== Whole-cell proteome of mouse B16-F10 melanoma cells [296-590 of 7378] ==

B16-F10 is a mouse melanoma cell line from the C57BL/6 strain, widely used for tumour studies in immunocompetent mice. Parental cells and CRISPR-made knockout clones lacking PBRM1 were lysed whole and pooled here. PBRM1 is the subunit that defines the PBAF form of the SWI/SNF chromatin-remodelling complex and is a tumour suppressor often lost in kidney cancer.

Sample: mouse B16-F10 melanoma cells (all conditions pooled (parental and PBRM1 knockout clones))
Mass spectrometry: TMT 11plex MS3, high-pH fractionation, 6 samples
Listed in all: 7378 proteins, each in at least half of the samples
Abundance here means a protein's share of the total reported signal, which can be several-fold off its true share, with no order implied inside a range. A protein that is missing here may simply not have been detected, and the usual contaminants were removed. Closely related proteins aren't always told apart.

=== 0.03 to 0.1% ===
Iron-sulfur clusters transporter ABCB7, mitochondrial (Abcb7); ATP-binding cassette sub-family F member 1 (Abcf1); Apoptotic chromatin condensation inducer in the nucleus (Acin1); Alpha-actinin-1 (Actn1); Actin-related protein 3 (Actr3); Activity-dependent neuroprotector homeobox protein (Adnp); Afadin (Afdn); Protein ELYS (Ahctf1); Activator of 90 kDa heat shock protein ATPase homolog 1 (Ahsa1); Aminoacyl tRNA synthase complex-interacting multifunctional protein 1 (Aimp1); A-kinase anchor protein 9 (Akap9); Aldo-keto reductase family 1 member A1 (Akr1a1); Delta-1-pyrroline-5-carboxylate synthase (Aldh18a1); Aldehyde dehydrogenase, mitochondrial (Aldh2); Anillin (Anln); AP-2 complex subunit alpha-1 (Ap2a1); AP-3 complex subunit delta-1 (Ap3d1); Apoptosis inhibitor 5 (Api5); Coatomer subunit delta (Arcn1); Rho guanine nucleotide exchange factor 2 (Arhgef2); Actin-related protein 2/3 complex subunit 2 (Arpc2); Activating signal cointegrator 1 complex subunit 3 (Ascc3); Asparagine synthetase [glutamine-hydrolyzing] (Asns); Argininosuccinate synthase (Ass1); ATPase family AAA domain-containing protein 3A (Atad3a); ATP synthase peripheral stalk subunit b, mitochondrial (Atp5pb); V-type proton ATPase subunit C 1 (Atp6v1c1); Ataxin-10 (Atxn10); Ataxin-2-like protein (Atxn2l); Transcription factor BTF3 (Btf3).
eIF5-mimic protein 2 (Bzw1); eIF5-mimic protein 1 (Bzw2); Calumenin (Calu); Caprin-1 (Caprin1); Catalase (Cat); Cyclin-dependent kinase 1 (Cdk1); Protein CDV3 (Cdv3); Protein CIP2A (Cip2a); Clustered mitochondria protein homolog (Cluh); Coatomer subunit gamma-1 (Copg1); Coatomer subunit gamma-2 (Copg2); Dihydropyrimidinase-related protein 1 (Crmp1); Alpha-crystallin B chain (Cryab); Citrate synthase, mitochondrial (Cs); Catenin alpha-1 (Ctnna1); Catenin delta-1 (Ctnnd1); Src substrate cortactin (Cttn); Cullin-4B (Cul4b); NADH-cytochrome b5 reductase 3 (Cyb5r3); Dynactin subunit 1 (Dctn1); Probable ATP-dependent RNA helicase DDX17 (Ddx17); ATP-dependent RNA helicase DDX18 (Ddx18); ATP-dependent RNA helicase DDX19A (Ddx19a); ATP-dependent RNA helicase DDX42 (Ddx42); Probable ATP-dependent RNA helicase DDX6 (Ddx6); ATP-dependent RNA helicase DHX30 (Dhx30); ATP-dependent DNA/RNA helicase DHX36 (Dhx36); Death-inducer obliterator 1 (Dido1); Dihydrolipoyllysine-residue acetyltransferase component of pyruvate dehydrogenase complex, mitochondrial (Dlat); Dihydrolipoyl dehydrogenase, mitochondrial (Dld).
DnaJ homolog subfamily A member 1 (Dnaja1); DnaJ homolog subfamily C member 7 (Dnajc7); Dynamin-1-like protein (Dnm1l); Dedicator of cytokinesis protein 11 (Dock11); Dipeptidyl peptidase 3 (Dpp3); Dihydropyrimidinase-related protein 2 (Dpysl2); Cytoplasmic dynein 1 light intermediate chain 1 (Dync1li1); Early endosome antigen 1 (Eea1); Elongation factor 1-beta (Eef1b); Elongation factor 1-delta (Eef1d); EH domain-containing protein 1 (Ehd1); Eukaryotic translation initiation factor 2A (Eif2a); Eukaryotic translation initiation factor 2 subunit 1 (Eif2s1); Eukaryotic translation initiation factor 2 subunit 3, X-linked (Eif2s3x); Eukaryotic translation initiation factor 3 subunit D (Eif3d); Eukaryotic translation initiation factor 3 subunit E (Eif3e); Eukaryotic translation initiation factor 3 subunit G (Eif3g); Eukaryotic translation initiation factor 3 subunit H (Eif3h); Eukaryotic translation initiation factor 3 subunit I (Eif3i); Eukaryotic translation initiation factor 3 subunit L (Eif3l); Eukaryotic initiation factor 4A-I (Eif4a1); Eukaryotic translation initiation factor 5A-1 (Eif5a); ER membrane protein complex subunit 1 (Emc1); Epoxide hydrolase 1 (Ephx1); Exosome complex component 10 (Exosc10); Constitutive coactivator of PPAR-gamma-like protein 1 (FAM120A); Phenylalanine--tRNA ligase beta subunit (Farsb); Fumarate hydratase, mitochondrial (Fh); Protein flightless-1 homolog (Flii); Far upstream element-binding protein 1 (Fubp1).
RNA-binding protein FXR1 (Fxr1); GTPase-activating protein and VPS9 domain-containing protein 1 (Gapvd1); Glutamine--fructose-6-phosphate aminotransferase [isomerizing] 1 (Gfpt1); Glyoxalase domain-containing protein 4 (Glod4); Glutaredoxin-3 (Glrx3); Guanine nucleotide-binding protein-like 3 (Gnl3); Golgin subfamily A member 4 (Golga4); Aspartate aminotransferase, cytoplasmic (Got1); Aspartate aminotransferase, mitochondrial (Got2); Glucose-6-phosphate isomerase (Gpi); GTP-binding protein 4 (Gtpbp4); Histone H2B type 2-B (H2bc18); Host cell factor 1 (Hcfc1); Hepatoma-derived growth factor (Hdgf); E3 ubiquitin-protein ligase HECTD1 (Hectd1); Huntingtin-interacting protein 1 (Hip1); Hexokinase-1 (Hk1); Hexokinase-2 (Hk2); High mobility group protein B2 (Hmgb2); Heterogeneous nuclear ribonucleoprotein A1 (Hnrnpa1); Heterogeneous nuclear ribonucleoprotein A3 (Hnrnpa3); Heterogeneous nuclear ribonucleoprotein A/B (Hnrnpab); Heterogeneous nuclear ribonucleoprotein U-like protein 2 (Hnrnpul2); Heterochromatin protein 1-binding protein 3 (Hp1bp3); Peroxisomal multifunctional enzyme type 2 (Hsd17b4); E3 ubiquitin-protein ligase HUWE1 (Huwe1); Hypoxia up-regulated protein 1 (Hyou1); Isocitrate dehydrogenase [NAD] subunit alpha, mitochondrial (Idh3a); Interleukin enhancer-binding factor 3 (Ilf3); Importin-4 (Ipo4).
Importin-9 (Ipo9); Integrin alpha-6 (Itga6); Kinesin-like protein KIF15 (Kif15); Chromosome-associated kinesin KIF4 (Kif4); Kinetochore-associated protein 1 (Kntc1); Importin subunit alpha-1 (Kpna2); Mitochondrial proton/calcium exchanger protein (Letm1); Lon protease homolog, mitochondrial (Lonp1); Leucine-rich repeat-containing protein 59 (Lrrc59); Leukotriene A-4 hydrolase (Lta4h); E3 ubiquitin-protein ligase listerin (Ltn1); Microtubule-associated protein 1A (Map1a); Microtubule-associated protein 1B (Map1b); Methionine--tRNA ligase, cytoplasmic (Mars1); Matrin-3 (Matr3); Cell surface glycoprotein MUC18 (Mcam); DNA replication licensing factor MCM7 (Mcm7); Transport and Golgi organization protein 1 homolog (Mia3); mRNA turnover protein 4 homolog (Mrto4); DNA mismatch repair protein Msh6 (Msh6); S-methyl-5'-thioadenosine phosphorylase (Mtap); Protein LYRIC (Mtdh); Bifunctional methylenetetrahydrofolate dehydrogenase/cyclohydrolase, mitochondrial (Mthfd2); Exosome RNA helicase MTR4 (Mtrex); Myelin expression factor 2 (Myef2); Unconventional myosin-XVIIIa (Myo18a); Unconventional myosin-Ib (Myo1b); Unconventional myosin-VIIa (Myo7a); N-alpha-acetyltransferase 15, NatA auxiliary subunit (Naa15); Asparagine--tRNA ligase, cytoplasmic (Nars1).
Nuclear autoantigenic sperm protein (Nasp); Nck-associated protein 1 (Nckap1); NADH-ubiquinone oxidoreductase 75 kDa subunit, mitochondrial (Ndufs1); 28S rRNA (cytosine-C(5))-methyltransferase (Nop2); Puromycin-sensitive aminopeptidase (Npepps); Nardilysin (Nrdc); Vesicle-fusing ATPase (Nsf); NSFL1 cofactor p47 (Nsfl1c); Nuclear migration protein nudC (Nudc); Nuclear pore complex protein Nup133 (Nup133); Nuclear pore complex protein Nup155 (Nup155); Nuclear pore complex protein Nup214 (Nup214); Ornithine aminotransferase, mitochondrial (Oat); 2-oxoglutarate dehydrogenase complex component E1 (Ogdh); Obg-like ATPase 1 (Ola1); Dynamin-like GTPase OPA1, mitochondrial (Opa1); Bifunctional phosphoribosylaminoimidazole carboxylase/phosphoribosylaminoimidazole succinocarboxamide synthetase (Paics); Pericentriolar material 1 protein (Pcm1); Proliferating cell nuclear antigen (Pcna); Protein disulfide-isomerase A6 (Pdia6); Sister chromatid cohesion protein PDS5 homolog A (Pds5a); Sister chromatid cohesion protein PDS5 homolog B (Pds5b); Phosphoribosylformylglycinamidine synthase (Pfas); Phosphoglycerate mutase 1 (Pgam1); Phosphoglucomutase-1 (Pgm1); Prohibitin 1 (Phb1); Prohibitin-2 (Phb2); Pleckstrin homology-like domain family B member 1 (Phldb1); Presequence protease, mitochondrial (Pitrm1); Phospholipase A-2-activating protein (Plaa).
Plastin-3 (Pls3); Polyribonucleotide nucleotidyltransferase 1, mitochondrial (Pnpt1); DNA polymerase alpha catalytic subunit (Pola1); Polymerase delta-interacting protein 3 (Poldip3); NADPH--cytochrome P450 reductase (Por); Inorganic pyrophosphatase (Ppa1); Liprin-beta-1 (Ppfibp1); Peptidyl-prolyl cis-trans isomerase B (Ppib); Protein phosphatase 1G (Ppm1g); Serine/threonine-protein phosphatase 2A 65 kDa regulatory subunit A alpha isoform (Ppp2r1a); Peroxiredoxin-6 (Prdx6); Serine/threonine-protein kinase PRP4 homolog (Prp4k); Pre-mRNA-processing factor 6 (Prpf6); Protein PRRC2A (Prrc2a); PC4 and SFRS1-interacting protein (Psip1); 26S proteasome regulatory subunit 4 (Psmc1); 26S proteasome regulatory subunit 6B (Psmc4); 26S proteasome regulatory subunit 10B (Psmc6); 26S proteasome non-ATPase regulatory subunit 11 (Psmd11); 26S proteasome non-ATPase regulatory subunit 12 (Psmd12); 26S proteasome non-ATPase regulatory subunit 13 (Psmd13); 26S proteasome non-ATPase regulatory subunit 6 (Psmd6); Tyrosine-protein phosphatase non-receptor type 23 (Ptpn23); Pumilio homolog 3 (Pum3); Glutamine--tRNA ligase (Qars1); RNA-binding protein Raly (Raly); RNA-binding protein 28 (Rbm28); Radixin (Rdx); Telomere-associated protein RIF1 (Rif1); Large ribosomal subunit protein uL1 (Rpl10a).
Large ribosomal subunit protein uL11 (Rpl12); Large ribosomal subunit protein eL18 (Rpl18); Large ribosomal subunit protein eL20 (Rpl18a); Large ribosomal subunit protein eL24 (Rpl24); Large ribosomal subunit protein eL42 (Rpl36a); Large ribosomal subunit protein uL2 (Rpl8); Large ribosomal subunit protein uL6 (Rpl9); Dolichyl-diphosphooligosaccharide--protein glycosyltransferase subunit 2 (Rpn2); Small ribosomal subunit protein uS17 (Rps11); Small ribosomal subunit protein uS9 (Rps16); Small ribosomal subunit protein uS13 (Rps18); Small ribosomal subunit protein eS19 (Rps19); Small ribosomal subunit protein eS6 (Rps6); Small ribosomal subunit protein eS7 (Rps7); Small ribosomal subunit protein eS8 (Rps8); Small ribosomal subunit protein uS4 (Rps9); Small ribosomal subunit protein uS2 (Rpsa); Ribosomal L1 domain-containing protein 1 (Rsl1d1); RNA transcription, translation and transport factor protein (RTRAF); RuvB-like 1 (Ruvbl1); RuvB-like 2 (Ruvbl2); SUMO-activating enzyme subunit 1 (Sae1); Serine--tRNA ligase, cytoplasmic (Sars1); Succinate dehydrogenase [ubiquinone] flavoprotein subunit, mitochondrial (Sdha); Septin-2 (Septin2); Septin-9 (Septin9); Serpin B6 (Serpinb6); Protein SET (Set); Splicing factor 3A subunit 1 (Sf3a1); Splicing factor, proline- and glutamine-rich (Sfpq).
Electrogenic aspartate/glutamate antiporter SLC25A13, mitochondrial (Slc25a13); Solute carrier family 25 member 3 (Slc25a3); Amino acid transporter heavy chain SLC3A2 (Slc3a2); U1 small nuclear ribonucleoprotein 70 kDa (Snrnp70); Protein SON (Son); Sequestosome-1 (Sqstm1); Signal recognition particle subunit SRP54 (Srp54); Signal recognition particle subunit SRP68 (Srp68); Signal recognition particle receptor subunit alpha (Srpra); Serrate RNA effector molecule homolog (Srrt); FACT complex subunit SSRP1 (Ssrp1); Hsc70-interacting protein (St13); Stathmin (Stmn1); Dolichyl-diphosphooligosaccharide--protein glycosyltransferase subunit STT3A (Stt3a); Succinate--CoA ligase [ADP-forming] subunit beta, mitochondrial (Sucla2); Succinate--CoA ligase [GDP-forming] subunit beta, mitochondrial (Suclg2); Protein SGT1 homolog (Sugt1); FACT complex subunit SPT16 (Supt16h); Transcription elongation factor SPT5 (Supt5h); Symplekin (Sympk); THO complex subunit 2 (Thoc2); Thimet oligopeptidase (Thop1); Thyroid hormone receptor-associated protein 3 (Thrap3); THUMP domain-containing protein 1 (Thumpd1); Tight junction protein 1 (Tjp1); Transportin-1 (Tnpo1); DNA topoisomerase 2-beta (Top2b); Targeting protein for Xklp2 (Tpx2); Heat shock protein 75 kDa, mitochondrial (Trap1); E3 ubiquitin-protein ligase TRIP12 (Trip12).
Thioredoxin reductase 1, cytoplasmic (Txnrd1); UDP-N-acetylhexosamine pyrophosphorylase-like protein 1 (Uap1l1); SUMO-activating enzyme subunit 2 (Uba2); Ubiquitin-like modifier-activating enzyme 6 (Uba6); Ubiquitin-associated protein 2-like (Ubap2l); E3 ubiquitin-protein ligase UBR5 (Ubr5); Nucleolar transcription factor 1 (Ubtf); Cytochrome b-c1 complex subunit 2, mitochondrial (Uqcrc2); General vesicular transport factor p115 (Uso1); Ubiquitin carboxyl-terminal hydrolase 47 (Usp47); Ubiquitin carboxyl-terminal hydrolase 5 (Usp5); Small subunit processome component 20 homolog (Utp20); Synaptic vesicle membrane protein VAT-1 homolog (Vat1); Non-selective voltage-gated ion channel VDAC2 (Vdac2); Vacuolar protein sorting-associated protein 35 (Vps35); Serine/threonine-protein kinase VRK1 (Vrk1); Tryptophan--tRNA ligase, cytoplasmic (Wars1); WASH complex subunit 2 (Washc2); Xaa-Pro aminopeptidase 1 (Xpnpep1); Exportin-5 (Xpo5); Tyrosine--tRNA ligase, cytoplasmic (Yars1); Zinc finger CCCH domain-containing protein 11A (Zc3h11a); Zinc finger CCCH-type antiviral protein 1 (Zc3hav1); Zinc finger RNA-binding protein (Zfr); Zinc finger protein 638 (Znf638).